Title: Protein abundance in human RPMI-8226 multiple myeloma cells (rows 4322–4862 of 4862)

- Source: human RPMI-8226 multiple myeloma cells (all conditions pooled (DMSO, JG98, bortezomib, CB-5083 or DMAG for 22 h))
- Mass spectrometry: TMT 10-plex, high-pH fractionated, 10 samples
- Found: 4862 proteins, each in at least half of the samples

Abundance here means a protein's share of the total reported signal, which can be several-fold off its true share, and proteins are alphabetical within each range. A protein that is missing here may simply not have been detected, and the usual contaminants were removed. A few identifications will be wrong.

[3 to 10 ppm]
- ABCC4 (ATP-binding cassette sub-family C member 4)
- ABL2 (Tyrosine-protein kinase ABL2)
- ABRAXAS2 (BRISC complex subunit Abraxas 2)
- ACOX3 (Peroxisomal acyl-coenzyme A oxidase 3)
- ACP3 (Prostatic acid phosphatase)
- AGFG2 (Arf-GAP domain and FG repeat-containing protein 2)
- AIM2 (Interferon-inducible protein AIM2)
- ANAPC10 (Anaphase-promoting complex subunit 10)
- ANAPC4 (Anaphase-promoting complex subunit 4)
- ANKMY2 (Ankyrin repeat and MYND domain-containing protein 2)
- ANKRD12/ANKRD11 (Ankyrin repeat domain-containing protein 12)
- ANO10 (Anoctamin-10)
- ANTKMT (Adenine nucleotide translocase lysine N-methyltransferase)
- AP3S2 (AP-3 complex subunit sigma-2)
- APOL1 (Apolipoprotein L1)
- APOL3 (Apolipoprotein L3)
- ARHGAP11A (Rho GTPase-activating protein 11A)
- ARID5A (AT-rich interactive domain-containing protein 5A)
- ARL6IP6 (ADP-ribosylation factor-like protein 6-interacting protein 6)
- ARMC1 (Armadillo repeat-containing protein 1)
- ARMC8 (Armadillo repeat-containing protein 8)
- ASF1B (Histone chaperone ASF1B)
- ATF6 (Cyclic AMP-dependent transcription factor ATF-6 alpha)
- ATG101 (Autophagy-related protein 101)
- ATG5 (Autophagy protein 5)
- ATG7 (Ubiquitin-like modifier-activating enzyme ATG7)
- ATP13A3 (Polyamine-transporting ATPase 13A3)
- ATP2B1 (Plasma membrane calcium-transporting ATPase 1)
- ATR (Serine/threonine-protein kinase ATR)
- BACH1 (Transcription regulator protein BACH1)
- BAG1 (BAG family molecular chaperone regulator 1)
- BAG4 (BAG family molecular chaperone regulator 4)
- BAK1 (Bcl-2 homologous antagonist/killer)
- BBX (HMG box transcription factor BBX)
- BCL2 (Apoptosis regulator Bcl-2)
- BCOR (BCL-6 corepressor)
- BLOC1S3 (Biogenesis of lysosome-related organelles complex 1 subunit 3)
- BLOC1S4 (Biogenesis of lysosome-related organelles complex 1 subunit 4)
- BLOC1S6 (Biogenesis of lysosome-related organelles complex 1 subunit 6)
- BMP2K (BMP-2-inducible protein kinase)
- BORCS6 (BLOC-1-related complex subunit 6)
- BPGM (Bisphosphoglycerate mutase)
- BRAP (BRCA1-associated protein)
- BRCA1 (Breast cancer type 1 susceptibility protein)
- BRD1 (Bromodomain-containing protein 1)
- BRD9 (Bromodomain-containing protein 9)
- BRF1 (Transcription factor IIIB 90 kDa subunit)
- BTAF1 (TATA-binding protein-associated factor 172)
- C15orf40 (UPF0235 protein C15orf40)
- C17orf75 (Protein Njmu-R1)
- C19orf47 (Uncharacterized protein C19orf47)
- C1orf198 (Uncharacterized protein C1orf198)
- C1orf43 (Protein C1orf43)
- CABLES1 (CDK5 and ABL1 enzyme substrate 1)
- CACFD1 (Calcium channel flower homolog)
- CALCOCO2 (Calcium-binding and coiled-coil domain-containing protein 2)
- CAMKK2 (Calcium/calmodulin-dependent protein kinase kinase 2)
- CASK (Peripheral plasma membrane protein CASK)
- CBLL1 (E3 ubiquitin-protein ligase Hakai)
- CCL3/CCL3L1 (C-C motif chemokine 3)
- CCM2 (Cerebral cavernous malformations 2 protein)
- CCNDBP1 (Cyclin-D1-binding protein 1)
- CD58 (Lymphocyte function-associated antigen 3)
- CDC6 (Cell division control protein 6 homolog)
- CDK17/CDK18/CDK16 (Cyclin-dependent kinase 17)
- CDK5RAP1 (Mitochondrial tRNA methylthiotransferase CDK5RAP1)
- CDK7 (Cyclin-dependent kinase 7)
- CDKN2B/CDKN2A (Cyclin-dependent kinase 4 inhibitor B)
- CDNF (Cerebral dopamine neurotrophic factor)
- CENPC (Centromere protein C)
- CENPX (Centromere protein X)
- CEP350 (Centrosome-associated protein 350)
- CEP43 (Centrosomal protein 43)
- CFL2 (Cofilin-2)
- CHCHD1 (Small ribosomal subunit protein mS37)
- CHD8 (Chromodomain-helicase-DNA-binding protein 8)
- CHTF8 (Chromosome transmission fidelity protein 8 homolog)
- CIC (Protein capicua homolog)
- CLASRP (CLK4-associating serine/arginine rich protein)
- CLK1/CLK4 (Dual specificity protein kinase CLK1)
- CLK3 (Dual specificity protein kinase CLK3)
- CNOT4 (CCR4-NOT transcription complex subunit 4)
- CNOT7 (CCR4-NOT transcription complex subunit 7)
- COG6 (Conserved oligomeric Golgi complex subunit 6)
- COG8 (Conserved oligomeric Golgi complex subunit 8)
- COMMD5 (COMM domain-containing protein 5)
- COPS7A (COP9 signalosome complex subunit 7a)
- COQ6 (Ubiquinone biosynthesis monooxygenase COQ6, mitochondrial)
- COQ8B (Atypical kinase COQ8B, mitochondrial)
- CORO1B (Coronin-1B)
- CRBN (Protein cereblon)
- CRCP (DNA-directed RNA polymerase III subunit RPC9)
- CSNK1G2/CSNK1G3 (Casein kinase I isoform gamma-2)
- CTPS2 (CTP synthase 2)
- CUL5 (Cullin-5)
- CXCL12 (Stromal cell-derived factor 1)
- CYLD (Ubiquitin carboxyl-terminal hydrolase CYLD)
- CYP20A1 (Cytochrome P450 20A1)
- DAP (Death-associated protein 1)
- DCAF11 (DDB1- and CUL4-associated factor 11)
- DCAF7 (DDB1- and CUL4-associated factor 7)
- DCTN6 (Dynactin subunit 6)
- DDX49 (Probable ATP-dependent RNA helicase DDX49)
- DENND4B (DENN domain-containing protein 4B)
- DEPDC5 (GATOR1 complex protein DEPDC5)
- DERA (Deoxyribose-phosphate aldolase)
- DHRS7 (Dehydrogenase/reductase SDR family member 7)
- DIAPH3 (Protein diaphanous homolog 3)
- DIS3L2 (DIS3-like exonuclease 2)
- DNA2 (DNA replication ATP-dependent helicase/nuclease DNA2)
- DNLZ (DNL-type zinc finger protein)
- DOK1 (Docking protein 1)
- DPH5 (Diphthine methyl ester synthase)
- DRAP1 (Dr1-associated corepressor)
- EAF1 (ELL-associated factor 1)
- ECT2 (Protein ECT2)
- EEF1A2 (Elongation factor 1-alpha 2)
- ELP4 (Elongator complex protein 4)
- EMB (Embigin)
- ENDOG (Endonuclease G, mitochondrial)
- ENGASE (Cytosolic endo-beta-N-acetylglucosaminidase)
- ENTR1 (Endosome-associated-trafficking regulator 1)
- EP400 (E1A-binding protein p400)
- ESS2 (Splicing factor ESS-2 homolog)
- EXOC5 (Exocyst complex component 5)
- EXOC6 (Exocyst complex component 6)
- EXOC6B (Exocyst complex component 6B)
- EXOG (Nuclease EXOG, mitochondrial)
- FAM111A (Serine protease FAM111A)
- FAM210A (Protein FAM210A)
- FAM8A1 (Protein FAM8A1)
- FASTKD2 (FAST kinase domain-containing protein 2, mitochondrial)
- FCSK (L-fucose kinase)
- FERMT1 (Fermitin family homolog 1)
- FGFR1OP2 (FGFR1 oncogene partner 2)
- FIBP (Acidic fibroblast growth factor intracellular-binding protein)
- FMNL2 (Formin-like protein 2)
- FNBP1L (Formin-binding protein 1-like)
- FOSL2 (Fos-related antigen 2)
- FOXJ3 (Forkhead box protein J3)
- FUCA2 (Plasma alpha-L-fucosidase)
- GAB1 (GRB2-associated-binding protein 1)
- GALNT14 (Polypeptide N-acetylgalactosaminyltransferase 14)
- GATD1 (Glutamine amidotransferase-like class 1 domain-containing protein 1)
- GGNBP2 (Gametogenetin-binding protein 2)
- GIGYF1 (GRB10-interacting GYF protein 1)
- GIPC1 (PDZ domain-containing protein GIPC1)
- GLMN (Glomulin)
- GLRX2 (Glutaredoxin-2, mitochondrial)
- GM2A (Ganglioside GM2 activator)
- GMIP (GEM-interacting protein)
- GOLT1B (Vesicle transport protein GOT1B)
- GOSR2 (Golgi SNAP receptor complex member 2)
- GPALPP1 (GPALPP motifs-containing protein 1)
- GPBP1 (Vasculin)
- GPN3 (GPN-loop GTPase 3)
- GPSM2 (G-protein-signaling modulator 2)
- GTF3C6 (General transcription factor 3C polypeptide 6)
- GTPBP6 (Putative GTP-binding protein 6)
- HEATR5B (HEAT repeat-containing protein 5B)
- HELZ (Probable helicase with zinc finger domain)
- HERC1 (Probable E3 ubiquitin-protein ligase HERC1)
- HLA-F (HLA class I histocompatibility antigen, alpha chain F)
- HMGCR (3-hydroxy-3-methylglutaryl-coenzyme A reductase)
- HOMER1 (Homer protein homolog 1)
- IFT74 (Intraflagellar transport protein 74 homolog)
- IGF1R (Insulin-like growth factor 1 receptor)
- ING2 (Inhibitor of growth protein 2)
- ING4 (Inhibitor of growth protein 4)
- INO80E (INO80 complex subunit E)
- INTS2 (Integrator complex subunit 2)
- INTS4 (Integrator complex subunit 4)
- INTS5 (Integrator complex subunit 5)
- INTS8 (Integrator complex subunit 8)
- IPO13 (Importin-13)
- IPO8 (Importin-8)
- IREB2 (Iron-responsive element-binding protein 2)
- IRF5 (Interferon regulatory factor 5)
- IRF7 (Interferon regulatory factor 7)
- ISL2 (Insulin gene enhancer protein ISL-2)
- ISOC1 (Isochorismatase domain-containing protein 1)
- ITGAV (Integrin alpha-V)
- JTB (Protein JTB)
- KANK2 (KN motif and ankyrin repeat domain-containing protein 2)
- KANSL2 (KAT8 regulatory NSL complex subunit 2)
- KANSL3 (KAT8 regulatory NSL complex subunit 3)
- KCTD9 (BTB/POZ domain-containing protein KCTD9)
- KIF14 (Kinesin-like protein KIF14)
- KIN (DNA/RNA-binding protein KIN17)
- KLC4 (Kinesin light chain 4)
- KMO (Kynurenine 3-monooxygenase)
- KNL1 (Outer kinetochore KNL1 complex subunit KNL1)
- LAGE3 (EKC/KEOPS complex subunit LAGE3)
- LENG9 (Leukocyte receptor cluster member 9)
- LIX1L (LIX1-like protein)
- LMTK2 (Serine/threonine-protein kinase LMTK2)
- LPCAT2 (Lysophosphatidylcholine acyltransferase 2)
- LPIN1 (Phosphatidate phosphatase LPIN1)
- LRP8 (Low-density lipoprotein receptor-related protein 8)
- LYSMD3 (LysM and putative peptidoglycan-binding domain-containing protein 3)
- MAD2L1 (Mitotic spindle assembly checkpoint protein MAD2A)
- MAFG (Transcription factor MafG)
- MALT1 (Mucosa-associated lymphoid tissue lymphoma translocation protein 1)
- MAP3K1 (Mitogen-activated protein kinase kinase kinase 1)
- MAPK13 (Mitogen-activated protein kinase 13)
- MAPKAPK5 (MAP kinase-activated protein kinase 5)
- MASTL (Serine/threonine-protein kinase greatwall)
- MAZ (Myc-associated zinc finger protein)
- MBLAC2 (Acyl-coenzyme A thioesterase MBLAC2)
- MBP (Myelin basic protein)
- MCU (Calcium uniporter protein, mitochondrial)
- MCUR1 (Mitochondrial calcium uniporter regulator 1)
- MED10 (Mediator of RNA polymerase II transcription subunit 10)
- MED13L (Mediator of RNA polymerase II transcription subunit 13-like)
- MED8 (Mediator of RNA polymerase II transcription subunit 8)
- METTL14 (N(6)-adenosine-methyltransferase non-catalytic subunit METTL14)
- METTL15 (12S rRNA N(4)-cytidine methyltransferase METTL15)
- METTL2A (tRNA N(3)-cytidine methyltransferase METTL2A)
- MFF (Mitochondrial fission factor)
- MFSD6 (Major facilitator superfamily domain-containing protein 6)
- MGA (MAX gene-associated protein)
- MLLT1 (Protein ENL)
- MLLT6 (Protein AF-17)
- MOCS3 (Adenylyltransferase and sulfurtransferase MOCS3)
- MON1B (Vacuolar fusion protein MON1 homolog B)
- MRPL10 (Large ribosomal subunit protein uL10m)
- MRPL34 (Large ribosomal subunit protein bL34m)
- MSRB2 (Methionine-R-sulfoxide reductase B2, mitochondrial)
- MTARC1 (Mitochondrial amidoxime-reducing component 1)
- MTCH1 (Mitochondrial carrier homolog 1)
- MTERF3 (Transcription termination factor 3, mitochondrial)
- MTFR1L (Mitochondrial fission regulator 1-like)
- MTMR1 (Phosphatidylinositol-3-phosphate phosphatase MTMR1)
- MUC1 (Mucin-1)
- MUS81 (Structure-specific endonuclease subunit MUS81)
- MYO1G (Unconventional myosin-Ig)
- NAA40 (N-alpha-acetyltransferase 40)
- NABP2 (SOSS complex subunit B1)
- NAF1 (H/ACA ribonucleoprotein complex non-core subunit NAF1)
- NAGPA (N-acetylglucosamine-1-phosphodiester alpha-N-acetylglucosaminidase)
- NCK2 (Cytoplasmic protein NCK2)
- NCOR2 (Nuclear receptor corepressor 2)
- NEO1 (Neogenin)
- NFE2L1 (Endoplasmic reticulum membrane sensor NFE2L1)
- NFRKB (Nuclear factor related to kappa-B-binding protein)
- NFYB (Nuclear transcription factor Y subunit beta)
- NFYC (Nuclear transcription factor Y subunit gamma)
- NKAPD1 (Uncharacterized protein NKAPD1)
- NKTR (NK-tumor recognition protein)
- NLRP2 (NACHT, LRR and PYD domains-containing protein 2)
- NOL12 (Nucleolar protein 12)
- NRBP1 (Nuclear receptor-binding protein)
- NRGN (Neurogranin)
- NSMCE3 (Non-structural maintenance of chromosomes element 3 homolog)
- NT5DC2 (5'-nucleotidase domain-containing protein 2)
- NUP58 (Nucleoporin p58/p45)
- OFD1 (Centriole and centriolar satellite protein OFD1)
- ORC2 (Origin recognition complex subunit 2)
- OSBPL7 (Oxysterol-binding protein-related protein 7)
- OSGEPL1 (tRNA N6-adenosine threonylcarbamoyltransferase, mitochondrial)
- OTUD7B (OTU domain-containing protein 7B)
- OVCA2 (Esterase OVCA2)
- OXNAD1 (Oxidoreductase NAD-binding domain-containing protein 1)
- PALS1 (Protein PALS1)
- PARP2 (Poly [ADP-ribose] polymerase 2)
- PEX1 (Peroxisomal ATPase PEX1)
- PEX3 (Peroxisomal biogenesis factor 3)
- PFKFB3/PFKFB4/PFKFB2 (6-phosphofructo-2-kinase/fructose-2,6-bisphosphatase 3)
- PHF20L1 (PHD finger protein 20-like protein 1)
- PIBF1 (Progesterone-induced-blocking factor 1)
- PIGX (GPI alpha-1,4-mannosyltransferase I, stabilizing subunit)
- PIK3R1 (Phosphatidylinositol 3-kinase regulatory subunit alpha)
- PISD (Phosphatidylserine decarboxylase proenzyme, mitochondrial)
- PLCD1 (1-phosphatidylinositol 4,5-bisphosphate phosphodiesterase delta-1)
- PLEKHA2 (Pleckstrin homology domain-containing family A member 2)
- PLEKHH3 (Pleckstrin homology domain-containing family H member 3)
- PMAIP1 (Phorbol-12-myristate-13-acetate-induced protein 1)
- PMS1 (PMS1 protein homolog 1)
- PNPLA8 (Calcium-independent phospholipase A2-gamma)
- POFUT2 (GDP-fucose protein O-fucosyltransferase 2)
- POLD4 (DNA polymerase delta subunit 4)
- POLR3E (DNA-directed RNA polymerase III subunit RPC5)
- POT1 (Protection of telomeres protein 1)
- POU2AF1 (POU domain class 2-associating factor 1)
- PPCDC (Phosphopantothenoylcysteine decarboxylase)
- PPFIBP1 (Liprin-beta-1)
- PPP1R12C (Protein phosphatase 1 regulatory subunit 12C)
- PPP1R21 (Protein phosphatase 1 regulatory subunit 21)
- PPP1R3D (Protein phosphatase 1 regulatory subunit 3D)
- PPP6R2 (Serine/threonine-protein phosphatase 6 regulatory subunit 2)
- PRKRIP1 (PRKR-interacting protein 1)
- PRMT7 (Protein arginine N-methyltransferase 7)
- PRORP (Mitochondrial ribonuclease P catalytic subunit)
- PRPF18 (Pre-mRNA-splicing factor 18)
- PSEN1 (Presenilin-1)
- PSMG4 (Proteasome assembly chaperone 4)
- PTDSS2 (Phosphatidylserine synthase 2)
- PTGR3 (Prostaglandin reductase 3)
- PTTG1IP (Pituitary tumor-transforming gene 1 protein-interacting protein)
- PUS7L (Pseudouridylate synthase PUS7L)
- PYCARD (Apoptosis-associated speck-like protein containing a CARD)
- QPCTL (Glutaminyl-peptide cyclotransferase-like protein)
- R3HCC1 (R3H and coiled-coil domain-containing protein 1)
- R3HDM1 (R3H domain-containing protein 1)
- RAB30 (Ras-related protein Rab-30)
- RAB4A (Ras-related protein Rab-4A)
- RAB8B (Ras-related protein Rab-8B)
- RABGGTA (Geranylgeranyl transferase type-2 subunit alpha)
- RAD9A (Cell cycle checkpoint control protein RAD9A)
- RAI1 (Retinoic acid-induced protein 1)
- RAPGEF1 (Rap guanine nucleotide exchange factor 1)
- RAPGEF6 (Rap guanine nucleotide exchange factor 6)
- RASSF2 (Ras association domain-containing protein 2)
- RBFOX2/RBFOX1 (RNA binding protein fox-1 homolog 2)
- RDH14 (Retinol dehydrogenase 14)
- REL (Proto-oncogene c-Rel)
- RELCH (RAB11-binding protein RELCH)
- RETREG2 (Reticulophagy regulator 2)
- RFFL (E3 ubiquitin-protein ligase rififylin)
- RFX1 (MHC class II regulatory factor RFX1)
- RFX7 (DNA-binding protein RFX7)
- RGS10 (Regulator of G-protein signaling 10)
- RHOT1 (Mitochondrial Rho GTPase 1)
- RIC1 (Guanine nucleotide exchange factor subunit RIC1)
- RIMOC1 (RAB7A-interacting MON1-CCZ1 complex subunit 1)
- RLIM (E3 ubiquitin-protein ligase RLIM)
- RMI2 (RecQ-mediated genome instability protein 2)
- RNASEH1 (Ribonuclease H1)
- RNASET2 (Ribonuclease T2)
- RNF169 (E3 ubiquitin-protein ligase RNF169)
- RNF31 (E3 ubiquitin-protein ligase RNF31)
- RNF34 (E3 ubiquitin-protein ligase RNF34)
- RNF5 (E3 ubiquitin-protein ligase RNF5)
- RPAP1 (RNA polymerase II-associated protein 1)
- RPP21 (Ribonuclease P protein subunit p21)
- RPP40 (Ribonuclease P protein subunit p40)
- RPS27L (Ribosomal protein eS27-like)
- RPS6KA4 (Ribosomal protein S6 kinase alpha-4)
- RPUSD4 (Pseudouridylate synthase RPUSD4, mitochondrial)
- RREB1 (Ras-responsive element-binding protein 1)
- RRN3 (RNA polymerase I-specific transcription initiation factor RRN3)
- RUFY3 (Protein RUFY3)
- SAAL1 (Protein SAAL1)
- SAP30L (Histone deacetylase complex subunit SAP30L)
- SARM1 (NAD(+) hydrolase SARM1)
- SCNM1 (Sodium channel modifier 1)
- SEC24B (Protein transport protein Sec24B)
- SELENOH (Selenoprotein H)
- SEPHS2 (Selenide, water dikinase 2)
- SEPTIN10 (Septin-10)
- SETDB1 (Histone-lysine N-methyltransferase SETDB1)
- SETMAR (Histone-lysine N-methyltransferase SETMAR)
- SETX (Probable helicase senataxin)
- SFR1 (Swi5-dependent recombination DNA repair protein 1 homolog)
- SIAE (Sialate O-acetylesterase)
- SIPA1 (Signal-induced proliferation-associated protein 1)
- SIRT7 (NAD-dependent protein deacetylase sirtuin-7)
- SKA2 (Spindle and kinetochore-associated protein 2)
- SLAIN1 (SLAIN motif-containing protein 1)
- SLC20A1 (Sodium-dependent phosphate transporter 1)
- SLC2A5 (Solute carrier family 2, facilitated glucose transporter member 5)
- SLC30A9 (Proton-coupled zinc antiporter SLC30A9, mitochondrial)
- SLC9A6/SLC9A7 (Sodium/hydrogen exchanger 6)
- SMARCAD1 (SWI/SNF-related matrix-associated actin-dependent regulator of chromatin subfamily A containing DEAD/H box 1)
- SPNS1 (Protein spinster homolog 1)
- SPTB (Spectrin beta chain, erythrocytic)
- SREK1IP1 (Protein SREK1IP1)
- STAM2 (Signal transducing adapter molecule 2)
- STAT4 (Signal transducer and activator of transcription 4)
- STING1 (Stimulator of interferon genes protein)
- STRN4 (Striatin-4)
- SVIP (Small VCP/p97-interacting protein)
- SYNE2 (Nesprin-2)
- SYNJ2BP (Synaptojanin-2-binding protein)
- TAB1 (TGF-beta-activated kinase 1 and MAP3K7-binding protein 1)
- TADA3 (Transcriptional adapter 3)
- TAF6L (TAF6-like RNA polymerase II p300/CBP-associated factor-associated factor 65 kDa subunit 6L)
- TAMM41 (Phosphatidate cytidylyltransferase, mitochondrial)
- TANK (TRAF family member-associated NF-kappa-B activator)
- TAOK1 (Serine/threonine-protein kinase TAO1)
- TARBP1 (tRNA (guanosine(18)-2'-O)-methyltransferase TARBP1)
- TBC1D17 (TBC1 domain family member 17)
- TBC1D22A/TBC1D22B (TBC1 domain family member 22A)
- TBC1D30 (TBC1 domain family member 30)
- TCF20 (Transcription factor 20)
- TCF25 (Ribosome quality control complex subunit TCF25)
- TFDP1 (Transcription factor Dp-1)
- TFE3 (Transcription factor E3)
- TGFB1 (Transforming growth factor beta-1 proprotein)
- TGS1 (Trimethylguanosine synthase)
- THEM6 (Protein THEM6)
- TIMM17B (Mitochondrial import inner membrane translocase subunit Tim17-B)
- TINF2 (TERF1-interacting nuclear factor 2)
- TMCC3 (Transmembrane and coiled-coil domain protein 3)
- TMEM106B (Transmembrane protein 106B)
- TMEM115 (Transmembrane protein 115)
- TMEM131 (Transmembrane protein 131)
- TMEM192 (Transmembrane protein 192)
- TMEM201 (Transmembrane protein 201)
- TMUB2 (Transmembrane and ubiquitin-like domain-containing protein 2)
- TNPO2 (Transportin-2)
- TOM1L2 (TOM1-like protein 2)
- TRAF7 (E3 ubiquitin-protein ligase TRAF7)
- TRANK1 (TPR and ankyrin repeat-containing protein 1)
- TRIM11 (E3 ubiquitin-protein ligase TRIM11)
- TRNAU1AP (tRNA selenocysteine 1-associated protein 1)
- TSC1 (Hamartin)
- TSC2 (Tuberin)
- TSC22D2/TSC22D1 (TSC22 domain family protein 2)
- TSEN15 (tRNA-splicing endonuclease subunit Sen15)
- TTC13 (Tetratricopeptide repeat protein 13)
- TTC19 (Tetratricopeptide repeat protein 19, mitochondrial)
- TTC5 (Tetratricopeptide repeat protein 5)
- TTI1 (TELO2-interacting protein 1 homolog)
- TTK (Dual specificity protein kinase TTK)
- TUBGCP4 (Gamma-tubulin complex component 4)
- TUSC2 (Tumor suppressor candidate 2)
- TXNDC15 (Thioredoxin domain-containing protein 15)
- UBAC2 (Ubiquitin-associated domain-containing protein 2)
- UBALD1 (UBA-like domain-containing protein 1)
- UBAP1 (Ubiquitin-associated protein 1)
- UBE2D2 (Ubiquitin-conjugating enzyme E2 D2)
- UBP1 (Upstream-binding protein 1)
- UBR1 (E3 ubiquitin-protein ligase UBR1)
- UBXN6 (UBX domain-containing protein 6)
- UPP1 (Uridine phosphorylase 1)
- UQCC3 (Ubiquinol-cytochrome-c reductase complex assembly factor 3)
- USP34 (Ubiquitin carboxyl-terminal hydrolase 34)
- USP4 (Ubiquitin carboxyl-terminal hydrolase 4)
- UTP23 (rRNA-processing protein UTP23 homolog)
- UTRN (Utrophin)
- VARS2 (Valine--tRNA ligase, mitochondrial)
- VGLL4 (Transcription cofactor vestigial-like protein 4)
- VPS11 (Vacuolar protein sorting-associated protein 11 homolog)
- VPS33A (Vacuolar protein sorting-associated protein 33A)
- VPS37A (Vacuolar protein sorting-associated protein 37A)
- VPS50 (Syndetin)
- VPS8 (Vacuolar protein sorting-associated protein 8 homolog)
- WASHC2C (WASH complex subunit 2C)
- WASHC4 (WASH complex subunit 4)
- WDR13 (WD repeat-containing protein 13)
- WDR24 (GATOR2 complex protein WDR24)
- WDR48 (WD repeat-containing protein 48)
- WDR7 (WD repeat-containing protein 7)
- WDR76 (WD repeat-containing protein 76)
- WIPI1 (WD repeat domain phosphoinositide-interacting protein 1)
- WRAP53 (Telomerase Cajal body protein 1)
- XDH (Xanthine dehydrogenase/oxidase)
- XPA (DNA repair protein complementing XP-A cells)
- XPO4 (Exportin-4)
- YPEL5 (Protein yippee-like 5)
- YTHDF3 (YTH domain-containing family protein 3)
- YY1AP1/GON4L (YY1-associated protein 1)
- ZBTB7A (Zinc finger and BTB domain-containing protein 7A)
- ZBTB7B (Zinc finger and BTB domain-containing protein 7B)
- ZGPAT (Zinc finger CCCH-type with G patch domain-containing protein)
- ZHX2 (Zinc fingers and homeoboxes protein 2)
- ZNF516 (Zinc finger protein 516)
- ZNF592 (Zinc finger protein 592)
- ZNF646 (Zinc finger protein 646)
- ZNF709 (Zinc finger protein 709)
- ZNF800 (Zinc finger protein 800)

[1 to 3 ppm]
- AMBRA1 (Activating molecule in BECN1-regulated autophagy protein 1)
- ANKRD40 (Ankyrin repeat domain-containing protein 40)
- ANKRD46 (Ankyrin repeat domain-containing protein 46)
- BSPRY (B box and SPRY domain-containing protein)
- CBX6 (Chromobox protein homolog 6)
- CCDC28A (Coiled-coil domain-containing protein 28A)
- CCDC88C (Protein Daple)
- CEP192 (Centrosomal protein of 192 kDa)
- CEP250 (Centrosome-associated protein CEP250)
- CNNM4 (Metal transporter CNNM4)
- COPRS (Coordinator of PRMT5 and differentiation stimulator)
- CREG1 (Protein CREG1)
- DGKE (Diacylglycerol kinase epsilon)
- EBP (3-beta-hydroxysteroid-Delta(8),Delta(7)-isomerase)
- EDEM2 (ER degradation-enhancing alpha-mannosidase-like protein 2)
- FHIP2A (FHF complex subunit HOOK interacting protein 2A)
- GRAMD4 (GRAM domain-containing protein 4)
- GRPEL2 (GrpE protein homolog 2, mitochondrial)
- HAUS3 (HAUS augmin-like complex subunit 3)
- IL6ST (Interleukin-6 receptor subunit beta)
- JMJD1C (Probable JmjC domain-containing histone demethylation protein 2C)
- JMJD4 (2-oxoglutarate and iron-dependent oxygenase JMJD4)
- KCTD18 (BTB/POZ domain-containing protein KCTD18)
- KDM8 (Bifunctional peptidase and arginyl-hydroxylase JMJD5)
- KMT5A (N-lysine methyltransferase KMT5A)
- L2HGDH (L-2-hydroxyglutarate dehydrogenase, mitochondrial)
- LCMT2 (tRNA wybutosine-synthesizing protein 4)
- MAFK (Transcription factor MafK)
- MPLKIP (M-phase-specific PLK1-interacting protein)
- NADK (NAD kinase)
- NKIRAS2 (NF-kappa-B inhibitor-interacting Ras-like protein 2)
- PDP1 ([Pyruvate dehydrogenase [acetyl-transferring]]-phosphatase 1, mitochondrial)
- PGPEP1 (Pyroglutamyl-peptidase 1)
- PI4K2B (Phosphatidylinositol 4-kinase type 2-beta)
- PIK3C2A (Phosphatidylinositol 4-phosphate 3-kinase C2 domain-containing subunit alpha)
- PIP5K1A (Phosphatidylinositol 4-phosphate 5-kinase type-1 alpha)
- PKMYT1 (Membrane-associated tyrosine- and threonine-specific cdc2-inhibitory kinase)
- PLCB3 (1-phosphatidylinositol 4,5-bisphosphate phosphodiesterase beta-3)
- POLR2G (DNA-directed RNA polymerase II subunit RPB7)
- POP5 (Ribonuclease P/MRP protein subunit POP5)
- RBKS (Ribokinase)
- RFK (Riboflavin kinase)
- RFXAP (Regulatory factor X-associated protein)
- RHOB (Rho-related GTP-binding protein RhoB)
- RIGI (Antiviral innate immune response receptor RIG-I)
- SCAPER (S phase cyclin A-associated protein in the endoplasmic reticulum)
- SCFD2 (Sec1 family domain-containing protein 2)
- SCRN3 (Secernin-3)
- SEC14L1 (SEC14-like protein 1)
- SERPINE2 (Glia-derived nexin)
- SNAPC4 (snRNA-activating protein complex subunit 4)
- SNX13 (Sorting nexin-13)
- SZT2 (KICSTOR complex protein SZT2)
- TBC1D10A (TBC1 domain family member 10A)
- TBC1D2B (TBC1 domain family member 2B)
- TEDC2 (Tubulin epsilon and delta complex protein 2)
- TEX30 (Testis-expressed protein 30)
- TNFAIP8 (Tumor necrosis factor alpha-induced protein 8)
- TOMM7 (Mitochondrial import receptor subunit TOM7 homolog)
- TTC17 (Tetratricopeptide repeat protein 17)
- TYW3 (tRNA wybutosine-synthesizing protein 3 homolog)
- UBE2F (NEDD8-conjugating enzyme UBE2F)
- ULK3 (Serine/threonine-protein kinase ULK3)
- VPS41 (Vacuolar protein sorting-associated protein 41 homolog)
- ZC3H3 (Zinc finger CCCH domain-containing protein 3)
- ZWILCH (Protein zwilch homolog)

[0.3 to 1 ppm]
- C1GALT1 (Glycoprotein-N-acetylgalactosamine 3-beta-galactosyltransferase 1)
- CDKN2AIPNL (CDKN2AIP N-terminal-like protein)
- CNOT8 (CCR4-NOT transcription complex subunit 8)
- COPS9 (COP9 signalosome complex subunit 9)
- GEN1 (Flap endonuclease GEN homolog 1)
- HPS5 (BLOC-2 complex member HPS5)
- NEDD4L (E3 ubiquitin-protein ligase NEDD4-like)
- PODXL2 (Podocalyxin-like protein 2)
- PRKAG1 (5'-AMP-activated protein kinase subunit gamma-1)
- TMEM256 (Transmembrane protein 256)
- WDR73 (Integrator complex assembly factor WDR73)
- ZFAND1 (AN1-type zinc finger protein 1)

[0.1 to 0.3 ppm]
- HAVCR2 (Hepatitis A virus cellular receptor 2)